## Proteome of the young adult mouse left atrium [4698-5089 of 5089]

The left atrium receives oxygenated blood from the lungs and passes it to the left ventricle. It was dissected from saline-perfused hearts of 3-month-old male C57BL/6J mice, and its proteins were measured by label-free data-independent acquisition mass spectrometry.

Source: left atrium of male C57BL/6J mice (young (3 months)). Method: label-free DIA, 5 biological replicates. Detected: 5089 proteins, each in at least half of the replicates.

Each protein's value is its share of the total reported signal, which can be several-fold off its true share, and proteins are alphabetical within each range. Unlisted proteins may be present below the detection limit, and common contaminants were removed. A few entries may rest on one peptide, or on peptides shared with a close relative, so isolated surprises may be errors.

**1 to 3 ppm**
* Aaas, Aladin
* Abra, Actin-binding Rho-activating protein
* Accs, 1-aminocyclopropane-1-carboxylate synthase-like protein 1
* Acss3, Acyl-CoA synthetase short-chain family member 3, mitochondrial
* Adam15, Disintegrin and metalloproteinase domain-containing protein 15
* Adnp, Activity-dependent neuroprotector homeobox protein
* Ahcyl2, Putative adenosylhomocysteinase 3
* Akap13, A-kinase anchor protein 13
* Alg14, UDP-N-acetylglucosamine transferase subunit ALG14
* Alkbh7, Alpha-ketoglutarate-dependent dioxygenase alkB homolog 7, mitochondrial
* Amotl1, Angiomotin-like protein 1
* Ankrd44, Serine/threonine-protein phosphatase 6 regulatory ankyrin repeat subunit B
* Ano8, Anoctamin-8
* Ap4m1, AP-4 complex subunit mu-1
* Ap5m1, AP-5 complex subunit mu-1
* Apaf1, Apoptotic protease-activating factor 1
* Arhgap12, Rho GTPase-activating protein 12
* Arhgap6, Rho GTPase-activating protein 6
* Arid1b, AT-rich interactive domain-containing protein 1B
* Arl6ip6, ADP-ribosylation factor-like protein 6-interacting protein 6
* Asb15, Ankyrin repeat and SOCS box protein 15
* Ascc2, Activating signal cointegrator 1 complex subunit 2
* Asns, Asparagine synthetase [glutamine-hydrolyzing]
* Atg5, Autophagy protein 5
* Atp11b, Phospholipid-transporting ATPase IF
* Atp11c, Phospholipid-transporting ATPase 11C
* Atp2c1, Calcium-transporting ATPase type 2C member 1
* Birc2, Baculoviral IAP repeat-containing protein 2
* Bles03, UPF0696 protein C11orf68 homolog
* Bltp1, Bridge-like lipid transfer protein family member 1
* Bmp2k, BMP-2-inducible protein kinase
* Bmpr2, Bone morphogenetic protein receptor type-2
* Bnip3, BCL2/adenovirus E1B 19 kDa protein-interacting protein 3
* Bop1, Ribosome biogenesis protein BOP1
* Brap, BRCA1-associated protein
* Brd2, Bromodomain-containing protein 2
* C2cd2, C2 domain-containing protein 2
* Cactin, Splicing factor Cactin
* Camkk2, Calcium/calmodulin-dependent protein kinase kinase 2
* Capza1, F-actin-capping protein subunit alpha-1
* Ccdc102a, Coiled-coil domain-containing protein 102A
* Ccdc85c, Coiled-coil domain-containing protein 85C
* Cd109, CD109 antigen
* Cdk16, Cyclin-dependent kinase 16
* Cep131, Centrosomal protein of 131 kDa
* Cfdp1, Craniofacial development protein 1
* Chuk, Inhibitor of nuclear factor kappa-B kinase subunit alpha
* Clec16a, Protein CLEC16A
* Clpp, ATP-dependent Clp protease proteolytic subunit, mitochondrial
* Cnksr3, Connector enhancer of kinase suppressor of ras 3
* Cnot11, CCR4-NOT transcription complex subunit 11
* Coa8, Cytochrome c oxidase assembly factor 8
* Coil, Coilin
* Col28a1, Collagen alpha-1(XXVIII) chain
* Col6a5, Collagen alpha-5(VI) chain
* Cops7b, COP9 signalosome complex subunit 7b
* Cox19, Cytochrome c oxidase assembly protein COX19
* Cpsf2, Cleavage and polyadenylation specificity factor subunit 2
* Ctdsp1, Carboxy-terminal domain RNA polymerase II polypeptide A small phosphatase 1
* Cux1, Protein CASP
* Cwc22, Pre-mRNA-splicing factor CWC22 homolog
* Cyb5r4, Cytochrome b5 reductase 4
* Cyld, Ubiquitin carboxyl-terminal hydrolase CYLD
* Cyp4f14, Leukotriene-B4 omega-hydroxylase 3
* Dcun1d5, DCN1-like protein 5
* Decr2, Peroxisomal 2,4-dienoyl-CoA reductase [(3E)-enoyl-CoA-producing]
* Dennd1a, DENN domain-containing protein 1A
* Dennd6a, Protein DENND6A
* Dhx57, Putative ATP-dependent RNA helicase DHX57
* Dipk1b, Divergent protein kinase domain 1B
* Dnajc17, DnaJ homolog subfamily C member 17
* Dnajc2, DnaJ homolog subfamily C member 2
* Dnmbp, Dynamin-binding protein
* Dnmt1, DNA (cytosine-5)-methyltransferase 1
* Dock4, Dedicator of cytokinesis protein 4
* Dpy19l1, Protein C-mannosyl-transferase DPY19L1
* Dstyk, Dual serine/threonine and tyrosine protein kinase
* Dtnbp1, Dysbindin
* Dusp12, Dual specificity protein phosphatase 12
* Ece1, Endothelin-converting enzyme 1
* Edc3, Enhancer of mRNA-decapping protein 3
* Eed, Polycomb protein EED
* Ehmt2, Histone-lysine N-methyltransferase EHMT2
* Eif2ak2, Interferon-induced, double-stranded RNA-activated protein kinase
* Elmo2, Engulfment and cell motility protein 2
* Eloa, Elongin-A
* Entpd4, Ectonucleoside triphosphate diphosphohydrolase 4
* Ephb3, Ephrin type-B receptor 3
* Erlin1, Erlin-1
* F8a1, 40-kDa huntingtin-associated protein
* Fam76b, Protein FAM76B
* Fbxw11, F-box/WD repeat-containing protein 11
* Fkbp7, Peptidyl-prolyl cis-trans isomerase FKBP7
* Fli1, Friend leukemia integration 1 transcription factor
* Flt1, Vascular endothelial growth factor receptor 1
* Frmd6, FERM domain-containing protein 6
* Fyb1, FYN-binding protein 1
* Gapdhs, Glyceraldehyde-3-phosphate dehydrogenase, testis-specific
* Gatad2a, Transcriptional repressor p66 alpha
* Gdpd5, Glycerophosphodiester phosphodiesterase domain-containing protein 5
* Gga3, ADP-ribosylation factor-binding protein GGA3
* Gimap9, GTPase IMAP family member 9
* Gipc3, PDZ domain-containing protein GIPC3
* Gnai3, Guanine nucleotide-binding protein G(i) subunit alpha-3
* Gnpnat1, Glucosamine 6-phosphate N-acetyltransferase
* Gpat4, Glycerol-3-phosphate acyltransferase 4
* Grk6, G protein-coupled receptor kinase 6
* Gtf2e2, General transcription factor IIE subunit 2
* Gtf3c2, General transcription factor 3C polypeptide 2
* Heatr5b, HEAT repeat-containing protein 5B
* Heatr6, HEAT repeat-containing protein 6
* Hmg20b, SWI/SNF-related matrix-associated actin-dependent regulator of chromatin subfamily E member 1-related
* Hpf1, Histone PARylation factor 1
* Ifit2, Interferon-induced protein with tetratricopeptide repeats 2
* Ift81, Intraflagellar transport protein 81 homolog
* Il1rap, Interleukin-1 receptor accessory protein
* Ints10, Integrator complex subunit 10
* Ints12, Integrator complex subunit 12
* Ints4, Integrator complex subunit 4
* Ints6, Integrator complex subunit 6
* Irak4, Interleukin-1 receptor-associated kinase 4
* Ireb2, Iron-responsive element-binding protein 2
* Iws1, Protein IWS1 homolog
* Kiaa0513, Uncharacterized protein KIAA0513
* Kif3a, Kinesin-like protein KIF3A
* Kptn, KICSTOR complex protein kaptin
* Letmd1, LETM1 domain-containing protein 1
* Lpar1, Lysophosphatidic acid receptor 1
* Lsm12, Protein LSM12
* Lxn, Latexin
* Maea, E3 ubiquitin-protein transferase MAEA
* Map2k7, Dual specificity mitogen-activated protein kinase kinase 7
* Map3k7, Mitogen-activated protein kinase kinase kinase 7
* Mbd1, Methyl-CpG-binding domain protein 1
* Mcm6, DNA replication licensing factor MCM6
* Men1, Menin
* Mettl3, N(6)-adenosine-methyltransferase catalytic subunit METTL3
* Mfap5, Microfibrillar-associated protein 5
* Mmrn1, Multimerin-1
* Mpc1, Mitochondrial pyruvate carrier 1
* Mpp2, MAGUK p55 subfamily member 2
* Mras, Ras-related protein M-Ras
* Mrpl30, Large ribosomal subunit protein uL30m
* Mta3, Metastasis-associated protein MTA3
* Mtmr12, Myotubularin-related protein 12
* Mtmr3, Phosphatidylinositol-3,5-bisphosphate 3-phosphatase MTMR3
* Myo5a, Unconventional myosin-Va
* Mzt2, Mitotic-spindle organizing protein 2
* Naa20, N-alpha-acetyltransferase 20
* Natd1, Protein NATD1
* Nbea, Neurobeachin
* Nbn, Nibrin
* Ncor1, Nuclear receptor corepressor 1
* Nkapl/Nkap, NKAP-like protein
* Nol9, Polynucleotide 5'-hydroxyl-kinase NOL9
* Nr2c2, Nuclear receptor subfamily 2 group C member 2
* Nr2f2, COUP transcription factor 2
* Ntpcr, Cancer-related nucleoside-triphosphatase homolog
* Nudcd1, NudC domain-containing protein 1
* Otud7b, OTU domain-containing protein 7B
* Ovca2, Esterase OVCA2
* P3h3, Prolyl 3-hydroxylase 3
* P4ha2, Prolyl 4-hydroxylase subunit alpha-2
* Pafah2, Platelet-activating factor acetylhydrolase 2, cytoplasmic
* Papss1, Bifunctional 3'-phosphoadenosine 5'-phosphosulfate synthase 1
* Pard3, Partitioning defective 3 homolog
* Pard3b, Partitioning defective 3 homolog B
* Parp14, Protein mono-ADP-ribosyltransferase PARP14
* Pbrm1, Protein polybromo-1
* Pcna, Proliferating cell nuclear antigen
* Pde4d, 3',5'-cyclic-AMP phosphodiesterase 4D
* Pde8a, High affinity cAMP-specific and IBMX-insensitive 3',5'-cyclic phosphodiesterase 8A
* Phip, PH-interacting protein
* Phldb2, Pleckstrin homology-like domain family B member 2
* Piezo1, Piezo-type mechanosensitive ion channel component 1
* Pik3c2a, Phosphatidylinositol 4-phosphate 3-kinase C2 domain-containing subunit alpha
* Plce1, 1-phosphatidylinositol 4,5-bisphosphate phosphodiesterase epsilon-1
* Plekhg5, Pleckstrin homology domain-containing family G member 5
* Plod2, Procollagen-lysine,2-oxoglutarate 5-dioxygenase 2
* Plxdc2, Plexin domain-containing protein 2
* Plxna2, Plexin-A2
* Pnkd, Probable thioesterase PNKD
* Pnpla6, Patatin-like phospholipase domain-containing protein 6
* Pnpla7, Patatin-like phospholipase domain-containing protein 7
* Pogz, Pogo transposable element with ZNF domain
* Polr2g, DNA-directed RNA polymerase II subunit RPB7
* Polr2h, DNA-directed RNA polymerases I, II, and III subunit RPABC3
* Polrmt, DNA-directed RNA polymerase, mitochondrial
* Ppil2, RING-type E3 ubiquitin-protein ligase PPIL2
* Ppm1e, Protein phosphatase 1E
* Ppm1h, Protein phosphatase 1H
* Ppp1r37, Protein phosphatase 1 regulatory subunit 37
* Ppp1r8, Nuclear inhibitor of protein phosphatase 1
* Ppp2r3d, Serine/threonine-protein phosphatase 2A regulatory subunit B'' subunit delta
* Pptc7, Protein phosphatase PTC7 homolog
* Prg4, Proteoglycan 4
* Ptn, Pleiotrophin
* Pum2, Pumilio homolog 2
* Q91WD4, UPF0415 protein C7orf25 homolog
* Rai14, Ankycorbin
* Ralgps2, Ras-specific guanine nucleotide-releasing factor RalGPS2
* Ranbp9, Ran-binding protein 9
* Rbm12b2/Rbm12b1, RNA-binding protein 12B-B
* Rbm19, Probable RNA-binding protein 19
* Rbp7, Retinoid-binding protein 7
* Rcan1, Calcipressin-1
* Rcor3, REST corepressor 3
* Reep3, Receptor expression-enhancing protein 3
* Relch, RAB11-binding protein RELCH
* Rexo2, Oligoribonuclease, mitochondrial
* Rfc1, Replication factor C subunit 1
* Rfc2, Replication factor C subunit 2
* Rfc5, Replication factor C subunit 5
* Rft1, Man(5)GlcNAc(2)-PP-dolichol translocation protein RFT1
* Rida, 2-iminobutanoate/2-iminopropanoate deaminase
* Rnf121, E3 ubiquitin ligase Rnf121
* Robo4, Roundabout homolog 4
* rp9, Retinitis pigmentosa 9 protein homolog
* Rtf2, Replication termination factor 2
* Rxra, Retinoic acid receptor RXR-alpha
* S100a4, Protein S100-A4
* S100a6, Protein S100-A6
* S1pr3, Sphingosine 1-phosphate receptor 3
* Sbf2, Myotubularin-related protein 13
* Scamp2, Secretory carrier-associated membrane protein 2
* Selenow, Selenoprotein W
* Sema3c, Semaphorin-3C
* Serpinb8, Serpin B8
* Serpinf2, Alpha-2-antiplasmin
* Setd1a, Histone-lysine N-methyltransferase SETD1A
* Sh3pxd2a, SH3 and PX domain-containing protein 2A
* Shroom4, Protein Shroom4
* Siglec1, Sialoadhesin
* Skp1, S-phase kinase-associated protein 1
* Slc15a4, Solute carrier family 15 member 4
* Slc33a1, Acetyl-coenzyme A transporter 1
* Slc35b4, Nucleotide sugar transporter SLC35B4
* Slc38a10, Solute carrier family 38 member 10
* Slc4a2, Anion exchange protein 2
* Slc6a8, Sodium- and chloride-dependent creatine transporter 1
* Slc9a7, Sodium/hydrogen exchanger 7
* Smarcd2, SWI/SNF-related matrix-associated actin-dependent regulator of chromatin subfamily D member 2
* Smpdl3b, Acid sphingomyelinase-like phosphodiesterase 3b
* Snx30, Sorting nexin-30
* Soat1, Sterol O-acyltransferase 1
* Spats2l, SPATS2-like protein
* Spns2, Sphingosine-1-phosphate transporter SPNS2
* Srbd1, S1 RNA-binding domain-containing protein 1
* Srf, Serum response factor
* Srpk1, SRSF protein kinase 1
* Stam2, Signal transducing adapter molecule 2
* Stat2, Signal transducer and activator of transcription 2
* Steep1, STING ER exit protein
* Stk3, Serine/threonine-protein kinase 3
* Stt3b, Dolichyl-diphosphooligosaccharide--protein glycosyltransferase subunit STT3B
* Stum, Protein stum homolog
* Surf6, Surfeit locus protein 6
* Sv2a, Synaptic vesicle glycoprotein 2A
* Syt2, Synaptotagmin-2
* Taf6, Transcription initiation factor TFIID subunit 6
* Tcf4, Transcription factor 4
* Tdrp, Testis development-related protein
* Tex2, Testis-expressed protein 2
* Th, Tyrosine 3-monooxygenase
* Thbd, Thrombomodulin
* Timm17a, Mitochondrial import inner membrane translocase subunit Tim17-A
* Tle1, Transducin-like enhancer protein 1
* Tmem176b, Transmembrane protein 176B
* Tspan14, Tetraspanin-14
* Tut7, Terminal uridylyltransferase 7
* Tysnd1, Peroxisomal leader peptide-processing protease
* Ube2r2, Ubiquitin-conjugating enzyme E2 R2
* Ubp1, Upstream-binding protein 1
* Ubr5, E3 ubiquitin-protein ligase UBR5
* Ushbp1, Harmonin-binding protein USHBP1
* Usp46, Ubiquitin carboxyl-terminal hydrolase 46
* Uvrag, UV radiation resistance-associated protein
* Vamp4, Vesicle-associated membrane protein 4
* Vcam1, Vascular cell adhesion protein 1
* Vps28, Vacuolar protein sorting-associated protein 28 homolog
* Vps8, Vacuolar protein sorting-associated protein 8 homolog
* Vrk2, Serine/threonine-protein kinase VRK2
* Wdr20, WD repeat-containing protein 20
* Wdr3, WD repeat-containing protein 3
* Wdr33, pre-mRNA 3' end processing protein WDR33
* Wdr45, WD repeat domain phosphoinositide-interacting protein 4
* Wdr47, WD repeat-containing protein 47
* Wnt5a, Protein Wnt-5a
* Wwox, WW domain-containing oxidoreductase
* Xkr7, XK-related protein 7
* Xpo4, Exportin-4
* Zfyve16, Zinc finger FYVE domain-containing protein 16
* Zmynd11, Zinc finger MYND domain-containing protein 11
* Znf22, Zinc finger protein 22
* Znf598, E3 ubiquitin-protein ligase ZNF598

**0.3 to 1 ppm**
* Abl1, Tyrosine-protein kinase ABL1
* Actr8, Actin-related protein 8
* Adissp, Adipose-secreted signaling protein
* Ahdc1, Transcription factor Gibbin
* Atp6v1g2, V-type proton ATPase subunit G 2
* Ccdc69, Coiled-coil domain-containing protein 69
* Cnnm3, Metal transporter CNNM3
* Crls1, Cardiolipin synthase (CMP-forming)
* Cul9, Cullin-9
* Ddx27, Probable ATP-dependent RNA helicase DDX27
* Dhx34, Probable ATP-dependent RNA helicase DHX34
* Diablo, Diablo IAP-binding mitochondrial protein
* Dpp7, Dipeptidyl peptidase 2
* Dpp8, Dipeptidyl peptidase 8
* Elf2, ETS-related transcription factor Elf-2
* Ep300, Histone acetyltransferase p300
* Epb41l5, Band 4.1-like protein 5
* Exd2, Exonuclease 3'-5' domain-containing protein 2
* Fam234b, Protein FAM234B
* Gemin5, Gem-associated protein 5
* Gnl2, Nucleolar GTP-binding protein 2
* Gtf2f1, General transcription factor IIF subunit 1
* Hace1, E3 ubiquitin-protein ligase HACE1
* Hcfc2, Host cell factor 2
* Herc2, E3 ubiquitin-protein ligase HERC2
* Irf2bp2, Interferon regulatory factor 2-binding protein 2
* Itpk1, Inositol-tetrakisphosphate 1-kinase
* Kansl2, KAT8 regulatory NSL complex subunit 2
* Lrig1, Leucine-rich repeats and immunoglobulin-like domains protein 1
* Ltbp3, Latent-transforming growth factor beta-binding protein 3
* Mau2, MAU2 chromatid cohesion factor homolog
* Mettl14, N(6)-adenosine-methyltransferase non-catalytic subunit METTL14
* Mlst8, Target of rapamycin complex subunit LST8
* Msh2, DNA mismatch repair protein Msh2
* Mthfr, Methylenetetrahydrofolate reductase (NADPH)
* Myadml2, Myeloid-associated differentiation marker-like protein 2
* Myo1f, Unconventional myosin-If
* Myo5b, Unconventional myosin-Vb
* Nccrp1, F-box only protein 50
* Ncoa1, Nuclear receptor coactivator 1
* Nek1, Serine/threonine-protein kinase Nek1
* Neurl4, Neuralized-like protein 4
* Nfatc2, Nuclear factor of activated T-cells, cytoplasmic 2
* Ninj1, Ninjurin-1
* Nsdhl, Sterol-4-alpha-carboxylate 3-dehydrogenase, decarboxylating
* Osbpl10, Oxysterol-binding protein-related protein 10
* Pacsin1, Protein kinase C and casein kinase substrate in neurons protein 1
* Parl, Presenilin-associated rhomboid-like protein, mitochondrial
* Pde5a, cGMP-specific 3',5'-cyclic phosphodiesterase
* Pdss1, All trans-polyprenyl-diphosphate synthase PDSS1
* Phf24, PHD finger protein 24
* Pik3cb, Phosphatidylinositol 4,5-bisphosphate 3-kinase catalytic subunit beta isoform
* Ppan, Suppressor of SWI4 1 homolog
* Pus7l, Pseudouridylate synthase PUS7L
* Rapgef3, Rap guanine nucleotide exchange factor 3
* Rb1cc1, RB1-inducible coiled-coil protein 1
* Rem1, GTP-binding protein REM 1
* Rexo4, RNA exonuclease 4
* Rhbdf2, Inactive rhomboid protein 2
* Ripk1, Receptor-interacting serine/threonine-protein kinase 1
* Ror1, Inactive tyrosine-protein kinase transmembrane receptor ROR1
* Rusf1, RUS family member 1
* Rxrb, Retinoic acid receptor RXR-beta
* Scrn1, Secernin-1
* Sdhaf2, Succinate dehydrogenase assembly factor 2, mitochondrial
* Sec14l2, SEC14-like protein 2
* Sema4a, Semaphorin-4A
* Sik2, Serine/threonine-protein kinase SIK2
* Slc25a28, Mitoferrin-2
* Slc36a2, Proton-coupled amino acid transporter 2
* Slc4a4, Electrogenic sodium bicarbonate cotransporter 1
* Slc7a6os, Probable RNA polymerase II nuclear localization protein SLC7A6OS
* Slco2a1, Solute carrier organic anion transporter family member 2A1
* Specc1, Cytospin-B
* St7, Suppressor of tumorigenicity 7 protein
* Synj2bp, Synaptojanin-2-binding protein
* Tex10, Testis-expressed protein 10
* Tgoln1, Trans-Golgi network integral membrane protein 1
* Tm4sf1, Transmembrane 4 L6 family member 1
* Tmcc3, Transmembrane and coiled-coil domain protein 3
* Tmem131, Transmembrane protein 131
* Tmem14c, Transmembrane protein 14C
* Tmem9, Proton-transporting V-type ATPase complex assembly regulator TMEM9
* Tppp, Tubulin polymerization-promoting protein
* Tpst1, Protein-tyrosine sulfotransferase 1
* Trim2, Tripartite motif-containing protein 2
* Tut4, Terminal uridylyltransferase 4
* Uros, Uroporphyrinogen-III synthase
* Usp48, Ubiquitin carboxyl-terminal hydrolase 48
* Was, Actin nucleation-promoting factor WAS
* Wdfy4, WD repeat- and FYVE domain-containing protein 4
* Zc3h13, Zinc finger CCCH domain-containing protein 13
* Znf148, Zinc finger protein 148
* Znf330, Zinc finger protein 330
* Znf652, Zinc finger protein 652

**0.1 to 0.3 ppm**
* Erbb2, Receptor tyrosine-protein kinase erbB-2
* Ptp4a1, Protein tyrosine phosphatase type IVA 1